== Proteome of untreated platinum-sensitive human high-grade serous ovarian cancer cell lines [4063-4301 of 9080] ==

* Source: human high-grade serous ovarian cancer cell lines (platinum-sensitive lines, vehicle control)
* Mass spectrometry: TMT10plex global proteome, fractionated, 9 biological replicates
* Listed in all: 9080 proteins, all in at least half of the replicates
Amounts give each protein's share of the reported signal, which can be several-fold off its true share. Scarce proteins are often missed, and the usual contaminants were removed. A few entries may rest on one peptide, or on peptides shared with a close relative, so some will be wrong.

* PTBP2 (Polypyrimidine tract-binding protein 2) | 62 ppm
* ERBB2 (Receptor tyrosine-protein kinase erbB-2) | 62 ppm
* TAF5 (Transcription initiation factor TFIID subunit 5) | 62 ppm
* APPL2 (DCC-interacting protein 13-beta) | 62 ppm
* ZNF292 (Zinc finger protein 292) | 62 ppm
* C19orf53 (Leydig cell tumor 10 kDa protein homolog) | 62 ppm
* PUS7L (Pseudouridylate synthase PUS7L) | 62 ppm
* SRA1 (Steroid receptor RNA activator 1) | 62 ppm
* TMED5 (Transmembrane emp24 domain-containing protein 5) | 62 ppm
* TUFT1 (Tuftelin) | 62 ppm
* NSD1 (Histone-lysine N-methyltransferase, H3 lysine-36 specific) | 62 ppm
* USP1 (Ubiquitin carboxyl-terminal hydrolase 1) | 62 ppm
* FBXO38 (F-box only protein 38) | 62 ppm
* BACC1 (BPTF-associated chromatin complex component 1) | 62 ppm
* PAK4 (Serine/threonine-protein kinase PAK 4) | 62 ppm
* PIK3CA (Phosphatidylinositol 4,5-bisphosphate 3-kinase catalytic subunit alpha isoform) | 62 ppm
* KIAA1143 (Uncharacterized protein KIAA1143) | 62 ppm
* CCN1 (CCN family member 1) | 62 ppm
* RPUSD2 (Pseudouridylate synthase RPUSD2) | 62 ppm
* CDK9 (Cyclin-dependent kinase 9) | 62 ppm
* NDUFAF4 (NADH dehydrogenase [ubiquinone] 1 alpha subcomplex assembly factor 4) | 62 ppm
* PCLAF (PCNA-associated factor) | 62 ppm
* UQCC1 (Ubiquinol-cytochrome c reductase complex assembly factor 1) | 61 ppm
* PDCD6 (Programmed cell death protein 6) | 61 ppm
* ATRIP (ATR-interacting protein) | 61 ppm
* HDAC3 (Histone deacetylase 3) | 61 ppm
* SAMD4A (Protein Smaug homolog 1) | 61 ppm
* H6PD (GDH/6PGL endoplasmic bifunctional protein) | 61 ppm
* UFC1 (Ubiquitin-fold modifier-conjugating enzyme 1) | 61 ppm
* FBXO11 (F-box only protein 11) | 61 ppm
* HARS2 (Histidine--tRNA ligase, mitochondrial) | 61 ppm
* MAP2K4 (Dual specificity mitogen-activated protein kinase kinase 4) | 61 ppm
* KATNA1 (Katanin p60 ATPase-containing subunit A1) | 61 ppm
* DDI2 (Protein DDI1 homolog 2) | 61 ppm
* BAG4 (BAG family molecular chaperone regulator 4) | 61 ppm
* CELF2 (CUGBP Elav-like family member 2) | 61 ppm
* CEP41 (Centrosomal protein of 41 kDa) | 61 ppm
* MVK (Mevalonate kinase) | 61 ppm
* ATXN3 (Ataxin-3) | 61 ppm
* GGA2 (ADP-ribosylation factor-binding protein GGA2) | 61 ppm
* MIF (Macrophage migration inhibitory factor) | 61 ppm
* APOOL (MICOS complex subunit MIC27) | 61 ppm
* PPP3CB (Serine/threonine-protein phosphatase 2B catalytic subunit beta isoform) | 61 ppm
* Q6ZSR9 (Uncharacterized protein FLJ45252) | 61 ppm
* SCPEP1 (Retinoid-inducible serine carboxypeptidase) | 61 ppm
* GPD1L (Glycerol-3-phosphate dehydrogenase 1-like protein) | 61 ppm
* SLC9A1 (Sodium/hydrogen exchanger 1) | 61 ppm
* LSM14B (Protein LSM14 homolog B) | 61 ppm
* GMIP (GEM-interacting protein) | 61 ppm
* SNX7 (Sorting nexin-7) | 61 ppm
* CHMP3 (Charged multivesicular body protein 3) | 61 ppm
* HSPA2 (Heat shock-related 70 kDa protein 2) | 61 ppm
* FHIP2B (FHF complex subunit HOOK-interacting protein 2B) | 61 ppm
* HCLS1 (Hematopoietic lineage cell-specific protein) | 61 ppm
* SELENOF (Selenoprotein F) | 61 ppm
* CCDC9 (Coiled-coil domain-containing protein 9) | 61 ppm
* RALGAPA2 (Ral GTPase-activating protein subunit alpha-2) | 61 ppm
* ABI1 (Abl interactor 1) | 61 ppm
* ALDH1A2 (Retinal dehydrogenase 2) | 61 ppm
* SMARCAL1 (SWI/SNF-related matrix-associated actin-dependent regulator of chromatin subfamily A-like protein 1) | 61 ppm
* UXS1 (UDP-glucuronic acid decarboxylase 1) | 61 ppm
* MRPL20 (Large ribosomal subunit protein bL20m) | 61 ppm
* RALA (Ras-related protein Ral-A) | 61 ppm
* SLC26A2 (Sulfate transporter) | 61 ppm
* MGAT1 (Alpha-1,3-mannosyl-glycoprotein 2-beta-N-acetylglucosaminyltransferase) | 61 ppm
* NEDD1 (Protein NEDD1) | 61 ppm
* EIF4ENIF1 (Eukaryotic translation initiation factor 4E transporter) | 61 ppm
* PAM (Peptidyl-glycine alpha-amidating monooxygenase) | 60 ppm, found in 6 of 9
* USP19 (Ubiquitin carboxyl-terminal hydrolase 19) | 60 ppm
* RP2 (Protein XRP2) | 60 ppm
* UCK2 (Uridine-cytidine kinase 2) | 60 ppm
* PPP2R5E (Serine/threonine-protein phosphatase 2A 56 kDa regulatory subunit epsilon isoform) | 60 ppm
* SPG11 (Spatacsin) | 60 ppm
* SCML2 (Sex comb on midleg-like protein 2) | 60 ppm
* DNAJC1 (DnaJ homolog subfamily C member 1) | 60 ppm
* MAPK8IP3 (C-Jun-amino-terminal kinase-interacting protein 3) | 60 ppm
* TMEM263 (Transmembrane protein 263) | 60 ppm
* LEO1 (RNA polymerase-associated protein LEO1) | 60 ppm
* PEX3 (Peroxisomal biogenesis factor 3) | 60 ppm
* FPGS (Folylpolyglutamate synthase, mitochondrial) | 60 ppm
* MRPL43 (Large ribosomal subunit protein mL43) | 60 ppm
* FASTKD1 (FAST kinase domain-containing protein 1, mitochondrial) | 60 ppm
* WARS2 (Tryptophan--tRNA ligase, mitochondrial) | 60 ppm
* LSR (Lipolysis-stimulated lipoprotein receptor) | 60 ppm
* RXRB (Retinoic acid receptor RXR-beta) | 60 ppm
* NCOA4 (Nuclear receptor coactivator 4) | 60 ppm
* NT5DC3 (5'-nucleotidase domain-containing protein 3) | 60 ppm
* POGLUT1 (Protein O-glucosyltransferase 1) | 60 ppm
* HEATR5A (HEAT repeat-containing protein 5A) | 60 ppm
* RASSF2 (Ras association domain-containing protein 2) | 60 ppm
* VLDLR (Very low-density lipoprotein receptor) | 60 ppm
* CDH6 (Cadherin-6) | 60 ppm
* COQ5 (2-methoxy-6-polyprenyl-1,4-benzoquinol methylase, mitochondrial) | 60 ppm
* DHX32 (Putative pre-mRNA-splicing factor ATP-dependent RNA helicase DHX32) | 60 ppm
* ZNF280C (Zinc finger protein 280C) | 60 ppm
* PRKAB2 (5'-AMP-activated protein kinase subunit beta-2) | 60 ppm
* IFIT3 (Interferon-induced protein with tetratricopeptide repeats 3) | 60 ppm
* EIF1 (Eukaryotic translation initiation factor 1) | 60 ppm
* SKA1 (SKA complex subunit 1) | 60 ppm
* PAAF1 (Proteasomal ATPase-associated factor 1) | 60 ppm
* AVEN (Cell death regulator Aven) | 60 ppm
* AKR1B10 (Aldo-keto reductase family 1 member B10) | 60 ppm
* PIH1D1 (PIH1 domain-containing protein 1) | 60 ppm
* MIB1 (E3 ubiquitin-protein ligase MIB1) | 60 ppm
* ALG5 (Dolichyl-phosphate beta-glucosyltransferase) | 60 ppm
* NHP2 (H/ACA ribonucleoprotein complex subunit 2) | 59 ppm
* NADSYN1 (Glutamine-dependent NAD(+) synthetase) | 59 ppm
* NCAPH2 (Condensin-2 complex subunit H2) | 59 ppm
* KBTBD2 (Kelch repeat and BTB domain-containing protein 2) | 59 ppm
* HEXIM1 (Protein HEXIM1) | 59 ppm
* CPA4 (Carboxypeptidase A4) | 59 ppm
* TAOK2 (Serine/threonine-protein kinase TAO2) | 59 ppm
* ATP1B1 (Sodium/potassium-transporting ATPase subunit beta-1) | 59 ppm
* CD2BP2 (CD2 antigen cytoplasmic tail-binding protein 2) | 59 ppm
* SHPK (Sedoheptulokinase) | 59 ppm
* SDHC (Succinate dehydrogenase cytochrome b560 subunit, mitochondrial) | 59 ppm
* LPCAT4 (Lysophospholipid acyltransferase LPCAT4) | 59 ppm
* CCDC134 (Coiled-coil domain-containing protein 134) | 59 ppm
* CD151 (CD151 antigen) | 59 ppm
* USP37 (Ubiquitin carboxyl-terminal hydrolase 37) | 59 ppm
* GGCX (Vitamin K-dependent gamma-carboxylase) | 59 ppm
* HIRA (Protein HIRA) | 59 ppm
* AKAP17A (A-kinase anchor protein 17A) | 59 ppm
* TMEM65 (Transmembrane protein 65) | 59 ppm
* WDR47 (WD repeat-containing protein 47) | 59 ppm
* ELMO3 (Engulfment and cell motility protein 3) | 59 ppm
* PDLIM2 (PDZ and LIM domain protein 2) | 59 ppm
* FN3KRP (Ketosamine-3-kinase) | 59 ppm
* FADS1 (Acyl-CoA (8-3)-desaturase) | 59 ppm
* BRD1 (Bromodomain-containing protein 1) | 59 ppm
* MTG1 (Mitochondrial ribosome-associated GTPase 1) | 59 ppm
* DCTPP1 (dCTP pyrophosphatase 1) | 59 ppm
* NDUFA7 (NADH dehydrogenase [ubiquinone] 1 alpha subcomplex subunit 7) | 59 ppm
* TSPYL5 (Testis-specific Y-encoded-like protein 5) | 59 ppm
* LMAN2L (VIP36-like protein) | 59 ppm
* STXBP5 (Syntaxin-binding protein 5) | 59 ppm
* NDUFA12 (NADH dehydrogenase [ubiquinone] 1 alpha subcomplex subunit 12) | 59 ppm
* MXRA7 (Matrix-remodeling-associated protein 7) | 59 ppm
* UTP11 (Probable U3 small nucleolar RNA-associated protein 11) | 59 ppm
* MRPL46 (Large ribosomal subunit protein mL46) | 59 ppm
* CCNL1 (Cyclin-L1) | 59 ppm
* RWDD1 (RWD domain-containing protein 1) | 59 ppm
* FOXK2 (Forkhead box protein K2) | 59 ppm
* POLA2 (DNA polymerase alpha subunit B) | 59 ppm
* BRD7 (Bromodomain-containing protein 7) | 59 ppm
* GOSR1 (Golgi SNAP receptor complex member 1) | 59 ppm
* PHC3 (Polyhomeotic-like protein 3) | 59 ppm
* MTMR6 (Phosphatidylinositol-3,5-bisphosphate 3-phosphatase MTMR6) | 59 ppm
* STX4 (Syntaxin-4) | 59 ppm
* NDUFS5 (NADH dehydrogenase [ubiquinone] iron-sulfur protein 5) | 59 ppm
* BCL2L2 (Bcl-2-like protein 2) | 59 ppm
* RBMX2 (RNA-binding motif protein, X-linked 2) | 59 ppm
* VPS25 (Vacuolar protein-sorting-associated protein 25) | 59 ppm
* RBM7 (RNA-binding protein 7) | 58 ppm
* CA2 (Carbonic anhydrase 2) | 58 ppm
* DLG3 (Disks large homolog 3) | 58 ppm
* ADD2 (Beta-adducin) | 58 ppm
* KMT2B (Histone-lysine N-methyltransferase 2B) | 58 ppm
* BAX (Apoptosis regulator BAX) | 58 ppm
* RPLP1 (Large ribosomal subunit protein P1) | 58 ppm
* IREB2 (Iron-responsive element-binding protein 2) | 58 ppm
* EPN2 (Epsin-2) | 58 ppm
* MAK16 (Protein MAK16 homolog) | 58 ppm
* HYPK (Huntingtin-interacting protein K) | 58 ppm
* CASTOR2 (Cytosolic arginine sensor for mTORC1 subunit 2) | 58 ppm
* LENG8 (Leukocyte receptor cluster member 8) | 58 ppm
* ENDOD1 (Endonuclease domain-containing 1 protein) | 58 ppm
* VPS37B (Vacuolar protein sorting-associated protein 37B) | 58 ppm
* KDM4A (Lysine-specific demethylase 4A) | 58 ppm
* CACTIN (Splicing factor Cactin) | 58 ppm
* CHMP2A (Charged multivesicular body protein 2a) | 58 ppm
* ASRGL1 (Isoaspartyl peptidase/L-asparaginase) | 58 ppm
* IFIT5 (Interferon-induced protein with tetratricopeptide repeats 5) | 58 ppm
* RRM2B (Ribonucleoside-diphosphate reductase subunit M2 B) | 58 ppm
* CCNT2 (Cyclin-T2) | 58 ppm
* MX1 (Interferon-induced GTP-binding protein Mx1) | 58 ppm
* TSC1 (Hamartin) | 58 ppm
* AGPAT5 (1-acyl-sn-glycerol-3-phosphate acyltransferase epsilon) | 58 ppm
* SCLY (Selenocysteine lyase) | 58 ppm
* MRPL51 (Large ribosomal subunit protein mL51) | 58 ppm
* MED28 (Mediator of RNA polymerase II transcription subunit 28) | 58 ppm
* CWC25 (Pre-mRNA-splicing factor CWC25 homolog) | 58 ppm
* OVCA2 (Esterase OVCA2) | 58 ppm
* NGLY1 (Peptide-N(4)-(N-acetyl-beta-glucosaminyl)asparagine amidase) | 58 ppm
* RIC1 (Guanine nucleotide exchange factor subunit RIC1) | 58 ppm
* SERPINB1 (Leukocyte elastase inhibitor) | 58 ppm
* EPHB4 (Ephrin type-B receptor 4) | 58 ppm
* AGO3 (Protein argonaute-3) | 58 ppm
* NAV1 (Neuron navigator 1) | 58 ppm
* DHCR7 (7-dehydrocholesterol reductase) | 58 ppm
* ABRAXAS2 (BRISC complex subunit Abraxas 2) | 58 ppm
* EP300 (Histone acetyltransferase p300) | 58 ppm
* MRPS18B (Small ribosomal subunit protein mS40) | 58 ppm
* ATAD3A (ATPase family AAA domain-containing protein 3A) | 58 ppm
* TMLHE (Trimethyllysine dioxygenase, mitochondrial) | 58 ppm
* MYL12A (Myosin regulatory light chain 12A) | 58 ppm
* SEPTIN8 (F8W8I8_HUMAN Septin-8) | 58 ppm
* MACO1 (Macoilin) | 58 ppm
* PDCD2L (Programmed cell death protein 2-like) | 58 ppm
* PRKCA (Protein kinase C alpha type) | 58 ppm
* CHMP2B (Charged multivesicular body protein 2b) | 58 ppm
* WASF1 (Actin-binding protein WASF1) | 58 ppm
* HLA-C (HLA class I histocompatibility antigen, C alpha chain) | 58 ppm
* STX3 (Syntaxin-3) | 58 ppm
* RPA2 (Replication protein A 32 kDa subunit) | 58 ppm
* LPCAT2 (Lysophosphatidylcholine acyltransferase 2) | 58 ppm
* PTPRG (Receptor-type tyrosine-protein phosphatase gamma) | 58 ppm
* SIKE1 (Suppressor of IKBKE 1) | 57 ppm
* SCARB1 (Scavenger receptor class B member 1) | 57 ppm
* AFAP1L1 (Actin filament-associated protein 1-like 1) | 57 ppm
* GOLPH3L (Golgi phosphoprotein 3-like) | 57 ppm
* ZWINT (Outer kinetochore KNL1 complex subunit ZWINT) | 57 ppm
* N4BP1 (NEDD4-binding protein 1) | 57 ppm
* MT1M (Metallothionein-1M) | 57 ppm
* RASSF7 (Ras association domain-containing protein 7) | 57 ppm
* KCTD9 (BTB/POZ domain-containing protein KCTD9) | 57 ppm
* BACH1 (Transcription regulator protein BACH1) | 57 ppm
* SNX15 (Sorting nexin-15) | 57 ppm
* CERS2 (Ceramide synthase 2) | 57 ppm
* TTC33 (Tetratricopeptide repeat protein 33) | 57 ppm
* CNNM4 (Metal transporter CNNM4) | 57 ppm
* SPG21 (Maspardin) | 57 ppm
* CMTR2 (Cap-specific mRNA (nucleoside-2'-O-)-methyltransferase 2) | 57 ppm
* ESS2 (Splicing factor ESS-2 homolog) | 57 ppm
* MRPL32 (Large ribosomal subunit protein bL32m) | 57 ppm
* B2M (Beta-2-microglobulin) | 57 ppm
* COMMD4 (COMM domain-containing protein 4) | 57 ppm
* DNPH1 (5-hydroxymethyl-dUMP N-hydrolase) | 57 ppm
* ERGIC1 (Endoplasmic reticulum-Golgi intermediate compartment protein 1) | 57 ppm
* MRPL28 (Large ribosomal subunit protein bL28m) | 57 ppm
* RNF14 (E3 ubiquitin-protein ligase RNF14) | 57 ppm
* LIN9 (Protein lin-9 homolog) | 57 ppm
* VRK2 (Serine/threonine-protein kinase VRK2) | 57 ppm
* PRUNE1 (Exopolyphosphatase PRUNE1) | 57 ppm
* TSPYL1 (Testis-specific Y-encoded-like protein 1) | 57 ppm
* CWF19L2 (CWF19-like protein 2) | 57 ppm
* RAB5A (Ras-related protein Rab-5A) | 57 ppm
* H1-10 (Histone H1.10) | 57 ppm
* ARGLU1 (Arginine and glutamate-rich protein 1) | 57 ppm